== EEF1A1 (Elongation factor 1-alpha), Sus scrofa ==

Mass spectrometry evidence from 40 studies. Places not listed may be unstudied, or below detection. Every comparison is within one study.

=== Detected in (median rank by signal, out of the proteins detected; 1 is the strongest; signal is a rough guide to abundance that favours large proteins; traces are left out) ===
- pancreas — rank 4 of 6500 (2 studies, 2 to 6)
- ileum — rank 5 of 3300 (1 study)
- pituitary gland — rank 7 of 6400 (1 study)
- pancreatic ductal organoids — rank 10 of 8300 (1 study)
- peripheral blood mononuclear cells — rank 9 of 2800 (1 study)
- jejunum (Sus scrofa domesticus with Porcine epidemic diarrhea virus) — rank 7 of 1300 (1 study)
- distal colon — rank 12 of 3200 (1 study)
- cecum — rank 15 of 3500 (1 study)
- jejunum — rank 16 of 3500 (1 study)
- jejunum — rank 10 of 1300 (1 study)
- duodenum — rank 17 of 3500 (1 study)
- kidney — rank 17 of 3300 (1 study)
- proximal colon — rank 20 of 3500 (1 study)
- lung — rank 28 of 4200 (2 studies, 26 to 29)
- stomach pylorus — rank 24 of 3000 (1 study)
- liver — rank 28 of 3700 (2 studies, 14 to 43)
- stomach fundus — rank 23 of 2400 (1 study)
- lung — rank 32 of 4600 (1 study)
- airway leukocytes — rank 24 of 2400 (1 study)
- lung lower lobe — rank 30 of 3200 (1 study)
- granulosa cells — rank 31 of 3100 (1 study)
- lung upper lobe — rank 36 of 2900 (1 study)
- oocytes — rank 37 of 1700 (1 study)
- right atrium — rank 77 of 5200 (1 study)
- anterior pituitary cells — rank 88 of 6400 (1 study)
- left atrium — rank 87 of 5200 (1 study)
- articular cartilage — rank 33 of 520 (1 study)
- breast — rank 70 of 2200 (1 study)
- endometrium — rank 130 of 5100 (1 study)
- left ventricle — rank 130 of 5000 (1 study)
- right ventricle — rank 160 of 5000 (1 study)
- artery — rank 130 of 2100 (1 study)
- skeletal muscle — rank 120 of 1900 (2 studies, 49 to 200)
- glomerulus — rank 150 of 1400 (1 study)
- heart — rank 280 of 2400 (1 study)
- small intestine submucosa — rank 220 of 1300 (1 study)
- vocal fold — rank 260 of 1600 (1 study)
- heart left ventricle — rank 330 of 1300 (1 study)
- sperm — rank 480 of 1800 (1 study)
- sperm — rank 620 of 1700 (1 study)
- heart — rank 640 of 1400 (1 study)
- blood plasma — rank 590 of 1000 (1 study)
- fermented sausage (Sus scrofa with Lactococcus lactis) — rank 1100 of 1900 (1 study)

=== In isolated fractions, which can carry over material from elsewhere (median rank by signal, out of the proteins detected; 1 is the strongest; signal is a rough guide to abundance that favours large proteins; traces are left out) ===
- gastric parietal cells, tubulovesicles — rank 17 of 2400 (1 study)
- gastric parietal cells, stimulation-associated vesicles — rank 20 of 2400 (1 study)
- liver, microsomes — rank 22 of 1600 (1 study)
- adrenal cortex, extracellular matrix — rank 5 of 66 (1 study)
- liver, microsomes — rank 32 of 1800 (1 study)
- small intestine, decellularized extracellular matrix — rank 20 of 320 (1 study)
- artery, decellularized extracellular matrix — rank 62 of 2400 (1 study)
- kidney, cytosol — rank 54 of 1600 (1 study)
- stomach, decellularized extracellular matrix — rank 29 of 310 (1 study)
- breast, decellularized extracellular matrix — rank 82 of 1300 (1 study)
- liver, cytosol — rank 95 of 1300 (1 study)
- oviductal fluid, extracellular vesicles — rank 38 of 180 (1 study)
- small intestine, extracellular matrix — rank 81 of 700 (1 study)
- seminal plasma, extracellular vesicles — rank 140 of 1200 (1 study)
- heart, extracellular matrix — rank 100 of 530 (1 study)

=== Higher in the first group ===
- storage at 10 C for 72 hours vs fresh, in exudate from pork longissimus lumborum muscle, peptides below 10 kDa: 2.2x (n=3)

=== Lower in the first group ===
- storage at -2 C for 25 days vs fresh, in exudate from pork longissimus lumborum muscle, peptides below 10 kDa: quantified only in fresh (n=3)
- storage at 4 C for 15 days vs fresh, in exudate from pork longissimus lumborum muscle, peptides below 10 kDa: quantified only in fresh (n=3)
- storage at 25 C for 15 hours vs fresh, in exudate from pork longissimus lumborum muscle, peptides below 10 kDa: quantified only in fresh (n=3)